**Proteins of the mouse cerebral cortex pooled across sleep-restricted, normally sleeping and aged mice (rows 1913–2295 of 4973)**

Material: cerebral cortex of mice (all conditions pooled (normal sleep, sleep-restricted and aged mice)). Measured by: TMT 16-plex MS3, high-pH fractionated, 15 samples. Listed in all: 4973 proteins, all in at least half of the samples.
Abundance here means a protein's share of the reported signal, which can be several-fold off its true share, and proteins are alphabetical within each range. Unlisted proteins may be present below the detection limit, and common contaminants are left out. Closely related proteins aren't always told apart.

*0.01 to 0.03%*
Gene,Description
Aarsd1,Alanyl-tRNA editing protein Aarsd1
Abcb7,"Iron-sulfur clusters transporter ABCB7, mitochondrial"
Abhd12,Lysophosphatidylserine lipase ABHD12
Abi2,Abl interactor 2
Abraxas2,BRISC complex subunit Abraxas 2
Acad8,"Isobutyryl-CoA dehydrogenase, mitochondrial"
Acan,Aggrecan core protein
Acbd3,Golgi resident protein GCP60
Ache,Acetylcholinesterase
Acin1,Apoptotic chromatin condensation inducer in the nucleus
Acp6,Lysophosphatidic acid phosphatase type 6
Acss1,"Acetyl-coenzyme A synthetase 2-like, mitochondrial"
Acy1,Aminoacylase-1
Adgrb1,Adhesion G protein-coupled receptor B1
Adgrl2,Adhesion G protein-coupled receptor L2
Adprh,ADP-ribosylhydrolase ARH1
Adrm1,Proteasomal ubiquitin receptor ADRM1
Agfg2,Arf-GAP domain and FG repeat-containing protein 2
Agpat3,1-acyl-sn-glycerol-3-phosphate acyltransferase gamma
Ahcyl2,Putative adenosylhomocysteinase 3
Aifm3,Apoptosis-inducing factor 3
Aimp2,Aminoacyl tRNA synthase complex-interacting multifunctional protein 2
Akr7a2,Aflatoxin B1 aldehyde reductase member 2
Ankfy1,Rabankyrin-5
Ankmy2,Ankyrin repeat and MYND domain-containing protein 2
Anln,Anillin
Anpep,Aminopeptidase N
Ap3b1,AP-3 complex subunit beta-1
Apbb1,Amyloid beta precursor protein binding family B member 1
Apc,Adenomatous polyposis coli protein
Apex1,DNA repair nuclease/redox regulator APEX1
Apool,MICOS complex subunit Mic27
Appl2,DCC-interacting protein 13-beta
Arfgap2,ADP-ribosylation factor GTPase-activating protein 2
Arhgap21,Rho GTPase-activating protein 21
Armc1,Armadillo repeat-containing protein 1
Aspa,Aspartoacylase
Atg16l1,Autophagy-related protein 16-1
Atg2b,Autophagy-related protein 2 homolog B
Atg3,Ubiquitin-like-conjugating enzyme ATG3
Atl2,Atlastin-2
Atp13a1,Endoplasmic reticulum transmembrane helix translocase
Atp5mj,"ATP synthase F(0) complex subunit j, mitochondrial"
Atp6ap2,Renin receptor
Atp9a,Probable phospholipid-transporting ATPase IIA
Atpaf1,ATP synthase mitochondrial F1 complex assembly factor 1
Atxn2,Ataxin-2
Babam2,BRISC and BRCA1-A complex member 2
Begain,Brain-enriched guanylate kinase-associated protein
Bphl,Serine hydrolase BPHL
Bub3,Mitotic checkpoint protein BUB3
C1qbp,"Complement component 1 Q subcomponent-binding protein, mitochondrial"
Cacna1b,Voltage-dependent N-type calcium channel subunit alpha-1B
Cacnb1,Voltage-dependent L-type calcium channel subunit beta-1
Cad,Multifunctional protein CAD
Caprin1,Caprin-1
Cat,Catalase
Cc2d1a,Coiled-coil and C2 domain-containing protein 1A
Ccdc177,Coiled-coil domain-containing protein 177
Ccdc22,Coiled-coil domain-containing protein 22
Ccdc43,Coiled-coil domain-containing protein 43
Ccdc93,Coiled-coil domain-containing protein 93
Cdc5l,Cell division cycle 5-like protein
Cdv3,Protein CDV3
Chm,Rab proteins geranylgeranyltransferase component A 1
Chordc1,Cysteine and histidine-rich domain-containing protein 1
Ciapin1,Anamorsin
Clpp,"ATP-dependent Clp protease proteolytic subunit, mitochondrial"
Cnbp,CCHC-type zinc finger nucleic acid binding protein
Cnnm2,Metal transporter CNNM2
Cnr1,Cannabinoid receptor 1
Cntn4,Contactin-4
Comtd1,Catechol O-methyltransferase domain-containing protein 1
Copg2,Coatomer subunit gamma-2
Coro2a,Coronin-2A
Cox5a,"Cytochrome c oxidase subunit 5A, mitochondrial"
Cox6c,Cytochrome c oxidase subunit 6C
Cox7a2,"Cytochrome c oxidase subunit 7A2, mitochondrial"
Cpd,Carboxypeptidase D
Cpt1a,"Carnitine O-palmitoyltransferase 1, liver isoform"
Crbn,Protein cereblon
Crkl,Crk-like protein
Crot,Peroxisomal carnitine O-octanoyltransferase
Cryz,Quinone oxidoreductase
Csnk1g3,Casein kinase I isoform gamma-3
Cyth2,Cytohesin-2
Czib,CXXC motif containing zinc binding protein
Dagla,Diacylglycerol lipase-alpha
Dcps,m7GpppX diphosphatase
Ddi2,Protein DDI1 homolog 2
Ddx19b,RNA helicase
Denr,Density-regulated protein
Dgkd,Diacylglycerol kinase delta
Diaph2,Protein diaphanous homolog 2
Dmd,Dystrophin
Dnajb2,DnaJ homolog subfamily B member 2
Dnajc8,DnaJ homolog subfamily C member 8
Dnal1,Dynein axonemal light chain 1
Dpp8,Dipeptidyl peptidase 8
Drg1,Developmentally-regulated GTP-binding protein 1
Drg2,Developmentally-regulated GTP-binding protein 2
Dynlrb1,Dynein light chain roadblock-type 1
Eci1,"Enoyl-CoA delta isomerase 1, mitochondrial"
Eef1d,Elongation factor 1-delta
Eef1e1,Eukaryotic translation elongation factor 1 epsilon-1
Efl1,Elongation factor-like GTPase 1
Eif1ax,"Eukaryotic translation initiation factor 1A, X-chromosomal"
Eif2s2,Eukaryotic translation initiation factor 2 subunit 2
Eif3f,Eukaryotic translation initiation factor 3 subunit F
Eif3k,Eukaryotic translation initiation factor 3 subunit K
Eif4a3,Eukaryotic initiation factor 4A-III
Elfn2,Protein phosphatase 1 regulatory subunit 29
Elmo1,Engulfment and cell motility protein 1
Elp4,Elongator complex protein 4
Eml1,Echinoderm microtubule-associated protein-like 1
Enpp6,Glycerophosphocholine cholinephosphodiesterase ENPP6
Epdr1,Mammalian ependymin-related protein 1
Eps15,Epidermal growth factor receptor substrate 15
Erlec1,Endoplasmic reticulum lectin 1
Erp29,Endoplasmic reticulum resident protein 29
Etf1,Eukaryotic peptide chain release factor subunit 1
Ethe1,"Persulfide dioxygenase ETHE1, mitochondrial"
Evi5l,Ecotropic viral integration site 5 like
Faf2,FAS-associated factor 2
Fah,Fumarylacetoacetase
Fam171b,Protein FAM171B
Fam177a1,Protein FAM177A1
Fam81a,Protein FAM81A
Fam98b,Protein FAM98B
Fgg,Fibrinogen gamma chain
Fis1,Mitochondrial fission 1 protein
Fmnl2,Formin-like protein 2
Frrs1l,DOMON domain-containing protein FRRS1L
Fundc2,FUN14 domain-containing protein 2
Fxr1,RNA-binding protein FXR1
Gabrg2,Gamma-aminobutyric acid receptor subunit gamma-2
Gbf1,Golgi-specific brefeldin A-resistance guanine nucleotide exchange factor 1
Gc,Vitamin D-binding protein
Gcc2,GRIP and coiled-coil domain-containing protein 2
Gdap1l1,Ganglioside-induced differentiation-associated protein 1-like 1
Gga1,ADP-ribosylation factor-binding protein GGA1
Gldc,"Glycine dehydrogenase (decarboxylating), mitochondrial"
Gnb4,Guanine nucleotide-binding protein subunit beta-4
Gng12,Guanine nucleotide-binding protein G(I)/G(S)/G(O) subunit gamma-12
Gnpda1,Glucosamine-6-phosphate deaminase 1
Gpc4,Glypican-4
Gpx1,Glutathione peroxidase 1
Gramd1b,Protein Aster-B
Grb2,Growth factor receptor-bound protein 2
Grcc10,Protein C10
Gria4,Glutamate receptor 4
Grm1,Metabotropic glutamate receptor 1
Grn,Progranulin
Grpel1,"GrpE protein homolog 1, mitochondrial"
Gsdme,Gasdermin-E
Hdac2,Histone deacetylase 2
Hdgf,Hepatoma-derived growth factor
Hecw2,E3 ubiquitin-protein ligase HECW2
Hid1,Protein HID1
Hip1,Huntingtin-interacting protein 1
Hmgb1,High mobility group protein B1
Hmgcl,"Hydroxymethylglutaryl-CoA lyase, mitochondrial"
Hmgcs1,"Hydroxymethylglutaryl-CoA synthase, cytoplasmic"
Hmgn2,Non-histone chromosomal protein HMG-17
Hnrnpa3,Heterogeneous nuclear ribonucleoprotein A3
Hnrnpf,Heterogeneous nuclear ribonucleoprotein F
Hspa12b,Heat shock 70 kDa protein 12B
Ighm,Immunoglobulin heavy constant mu
Igsf21,Immunoglobulin superfamily member 21
Ildr2,Immunoglobulin-like domain-containing receptor 2
Iqsec3,IQ motif and SEC7 domain-containing protein 3
Irgq,Immunity-related GTPase family Q protein
Isoc2a,Isochorismatase domain-containing protein 2A
Ist1,IST1 homolog
Katnal1,Katanin p60 ATPase-containing subunit A-like 1
Kcnip4,Kv channel-interacting protein 4
Kctd12,BTB/POZ domain-containing protein KCTD12
Kif5a,Kinesin heavy chain isoform 5A
Kpna1,Importin subunit alpha-5
Kpna4,Importin subunit alpha-3
Ksr2,Kinase suppressor of Ras 2
Lgals1,Galectin-1
Lgi3,Leucine-rich repeat LGI family member 3
Llgl1,Lethal(2) giant larvae protein homolog 1
Lman1,Protein ERGIC-53
Lmo7,LIM domain only 7
Lmtk3,Serine/threonine-protein kinase LMTK3
Lrpap1,Alpha-2-macroglobulin receptor-associated protein
Lrrc47,Leucine-rich repeat-containing protein 47
Luc7l2,Putative RNA-binding protein Luc7-like 2
Lypla1,Acyl-protein thioesterase 1
Lypla2,Acyl-protein thioesterase 2
Lyrm4,LYR motif-containing protein 4
M6pr,Cation-dependent mannose-6-phosphate receptor
Macroh2a2,Core histone macro-H2A.2
Magi3,"Membrane-associated guanylate kinase, WW and PDZ domain-containing protein 3"
Man2c1,Alpha-mannosidase 2C1
Map3k5,Mitogen-activated protein kinase kinase kinase 5
Marcksl1,MARCKS-related protein
Mark4,MAP/microtubule affinity-regulating kinase 4
Mccc1,"Methylcrotonoyl-CoA carboxylase subunit alpha, mitochondrial"
Mgst3,"Glutathione S-transferase 3, mitochondrial"
Mia2,Melanoma inhibitory activity protein 2
Micu1,"Calcium uptake protein 1, mitochondrial"
Micu3,"Calcium uptake protein 3, mitochondrial"
Mlc1,Membrane protein MLC1
Mmab,Corrinoid adenosyltransferase MMAB
Mob4,MOB-like protein phocein
Mobp,Myelin-associated oligodendrocyte basic protein
Mon2,Protein MON2 homolog
Mrps30,Large ribosomal subunit protein mL65
Msn,Moesin
Mtatp8,ATP synthase F(0) complex subunit 8
Mtmr7,Phosphatidylinositol-3-phosphate phosphatase MTMR7
Mtx3,Metaxin
Mybbp1a,Myb-binding protein 1A
Myl12b/Myl9,Myosin regulatory light chain 12B
Mylk,"Myosin light chain kinase, smooth muscle"
Nck1,SH2/SH3 adapter protein Nck1
Ncoa5,Nuclear receptor coactivator 5
Ndufab1,"Acyl carrier protein, mitochondrial"
Ndufaf2,NADH dehydrogenase [ubiquinone] 1 alpha subcomplex assembly factor 2
Ndufb3,NADH dehydrogenase [ubiquinone] 1 beta subcomplex subunit 3
Neb,Nebulin
Nid1,Nidogen-1
Nipsnap3b,Protein NipSnap homolog 3B
Nlgn4l,Neuroligin 4-like
Nmral1,NmrA-like family domain-containing protein 1
Nop58,Nucleolar protein 58
Nt5c3a,Cytosolic 5'-nucleotidase 3A
Ntng2,Netrin-G2
Nudcd3,NudC domain-containing protein 3
Nudt21,Cleavage and polyadenylation specificity factor subunit 5
Numb,Protein numb homolog
Nup155,Nuclear pore complex protein Nup155
Pak3,Serine/threonine-protein kinase PAK 3
Pank4,4'-phosphopantetheine phosphatase
Pcdh7,Protocadherin 7
Pcdhgc5,Protocadherin gamma-C5
Pdcd5,Programmed cell death protein 5
Pdk1,"[Pyruvate dehydrogenase (acetyl-transferring)] kinase isozyme 1, mitochondrial"
Pdlim5,PDZ and LIM domain protein 5
Pex14,Peroxisomal membrane protein PEX14
Pfdn1,Prefoldin subunit 1
Pfdn2,Prefoldin subunit 2
Pfdn5,Prefoldin subunit 5
Pgrmc2,Membrane-associated progesterone receptor component 2
Phkb,Phosphorylase b kinase regulatory subunit beta
Plcd1,"1-phosphatidylinositol 4,5-bisphosphate phosphodiesterase delta-1"
Plekha5,"Pleckstrin homology domain containing, family A member 5"
Pnpla8,Calcium-independent phospholipase A2-gamma
Ppm1f,Protein phosphatase 1F
Ppp1cc,Serine/threonine-protein phosphatase PP1-gamma catalytic subunit
Ppp1r2,Protein phosphatase inhibitor 2
Ppp6c,Serine/threonine-protein phosphatase 6 catalytic subunit
Ppp6r3,Serine/threonine-protein phosphatase 6 regulatory subunit 3
Prdx4,Peroxiredoxin-4
Preb,Guanine nucleotide-exchange factor SEC12
Prkar1b,cAMP-dependent protein kinase type I-beta regulatory subunit
Prmt5,Protein arginine N-methyltransferase 5
Prmt8,Protein arginine N-methyltransferase 8
Prodh,"Proline dehydrogenase 1, mitochondrial"
Prpf19,Pre-mRNA-processing factor 19
Psmb1,Proteasome subunit beta type-1
Psmb6,Proteasome subunit beta type-6
Ptp4a2,Protein tyrosine phosphatase type IVA 2
Ptprn2,Receptor-type tyrosine-protein phosphatase N2
Pum1,Pumilio homolog 1
Pycr2,Pyrroline-5-carboxylate reductase 2
Qars1,Glutamine--tRNA ligase
Rab39b,Ras-related protein Rab-39B
Rab5b,Ras-related protein Rab-5B
Rab6a,Ras-related protein Rab-6A
Rae1,mRNA export factor
Ralbp1,RalA-binding protein 1
Raly,RNA-binding protein Raly
Ranbp3,Ran-binding protein 3
Ranbp6,Ran-binding protein 6
Rasal2,RAS protein activator like 2
Rcc2,Protein RCC2
Reep2,Receptor expression-enhancing protein 2
Retreg2,Reticulophagy regulator 2
Rictor,Rapamycin-insensitive companion of mTOR
Rmc1,Regulator of MON1-CCZ1 complex
Rmdn3,Regulator of microtubule dynamics protein 3
Rnf14,E3 ubiquitin-protein ligase RNF14
Rpl13,Large ribosomal subunit protein eL13
Rpl13a,Large ribosomal subunit protein uL13
Rpl22,Large ribosomal subunit protein eL22
Rpl9,Large ribosomal subunit protein uL6
Rps15a,Small ribosomal subunit protein uS8
Rps18,Small ribosomal subunit protein uS13
RtcA,RNA 3'-terminal phosphate cyclase
S100b,Protein S100-B
Sacs,Sacsin
Sar1a,Small COPII coat GTPase SAR1A
Sarm1,NAD(+) hydrolase SARM1
Sbds,Ribosome maturation protein SBDS
Scg2,Secretogranin-2
Scn2b,Sodium channel regulatory subunit beta-2
Scp2,Sterol carrier protein 2
Sec13,Protein SEC13 homolog
Sema4d,Semaphorin-4D
Serpina1c/Serpina1a,Alpha-1-antitrypsin 1-3
Serpinb6,Serpin B6
Sestd1,SEC14 domain and spectrin repeat-containing protein 1
Sf3b2,Splicing factor 3B subunit 2
Sgsm1,Small G protein signaling modulator 1
Sh3glb1,Endophilin-B1
Shmt2,"Serine hydroxymethyltransferase, mitochondrial"
Shroom2,Protein Shroom2
Slc23a2,Solute carrier family 23 member 2
Slc25a1,"Tricarboxylate transport protein, mitochondrial"
Slc25a18,Mitochondrial glutamate carrier 2
Slc39a6,Zinc transporter ZIP6
Slc4a1,Band 3 anion transport protein
Slc7a14,Solute carrier family 7 member 14
Smc3,Structural maintenance of chromosomes protein 3
Snrpd2,Small nuclear ribonucleoprotein Sm D2
Spryd7,SPRY domain-containing protein 7
Sri,Sorcin
Srsf1,Serine/arginine-rich splicing factor 1
Stmn3,Stathmin-3
Stoml2,"Stomatin-like protein 2, mitochondrial"
Strbp,Spermatid perinuclear RNA-binding protein
Stt3b,Dolichyl-diphosphooligosaccharide--protein glycosyltransferase subunit STT3B
Stx7,Syntaxin-7
Sumo2/Sumo3,Small ubiquitin-related modifier 2
Syngr3,Synaptogyrin-3
Synrg,Synergin gamma
Taok1,Serine/threonine-protein kinase TAO1
Tbc1d9b,TBC1 domain family member 9B
Tfam,"Transcription factor A, mitochondrial"
Tgm2,Protein-glutamine gamma-glutamyltransferase 2
Tiam2,Rho guanine nucleotide exchange factor TIAM2
Tigar,"Fructose-2,6-bisphosphatase TIGAR"
Timm10,Mitochondrial import inner membrane translocase subunit Tim10
Tiprl,TIP41-like protein
Tkfc,Triokinase/FMN cyclase
Tm9sf2,Transmembrane 9 superfamily member 2
Tm9sf4,Transmembrane 9 superfamily member 4
Tmem121b,Transmembrane protein 121B
Tmsb10,Thymosin beta-10
Tmx4,Thioredoxin-related transmembrane protein 4
Tnc,Tenascin
Tnpo2,Transportin-2
Top1,DNA topoisomerase 1
Tp53bp1,TP53-binding protein 1
Tpd52,Tumor protein D52
Tpm4,Tropomyosin alpha-4 chain
Tprg1l,Tumor protein p63-regulated gene 1-like protein
Trappc11,Trafficking protein particle complex subunit 11
Trim46,Tripartite motif-containing protein 46
Tspan2,Tetraspanin-2
Ttc1,Tetratricopeptide repeat protein 1
Tuba8,Tubulin alpha-8 chain
Uba5,Ubiquitin-like modifier-activating enzyme 5
Ubap2l,Ubiquitin-associated protein 2-like
Ube2l3,Ubiquitin-conjugating enzyme E2 L3
Ube2v2,Ubiquitin-conjugating enzyme E2 variant 2
Ubr1,E3 ubiquitin-protein ligase UBR1
Ubr3,E3 ubiquitin-protein ligase UBR3
Usp19,Ubiquitin carboxyl-terminal hydrolase 19
Usp31,Ubiquitin carboxyl-terminal hydrolase
Vipas39,Spermatogenesis-defective protein 39 homolog
Vps11,Vacuolar protein sorting-associated protein 11 homolog
Vps16,Vacuolar protein sorting-associated protein 16 homolog
Vps33a,Vacuolar protein sorting-associated protein 33A
Vps33b,Vacuolar protein sorting-associated protein 33B
Vps4a,Vacuolar protein sorting-associated protein 4A
Vps52,Vacuolar protein sorting-associated protein 52 homolog
Washc5,WASH complex subunit 5
Wdr11,WD repeat-containing protein 11
Wdr20,WD repeat-containing protein 20
Xpo5,Exportin-5
Yme1l1,ATP-dependent zinc metalloprotease YME1L1
Zfyve1,Zinc finger FYVE domain-containing protein 1
Znfx1,NFX1-type zinc finger-containing protein 1

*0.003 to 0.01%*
Gene,Description
Atp2c1,Calcium-transporting ATPase type 2C member 1
Fam162a,Protein FAM162A
Mboat7,Membrane-bound acylglycerophosphatidylinositol O-acyltransferase MBOAT7
QNG1,Queuosine 5'-phosphate N-glycosylase/hydrolase
Strn3,Striatin-3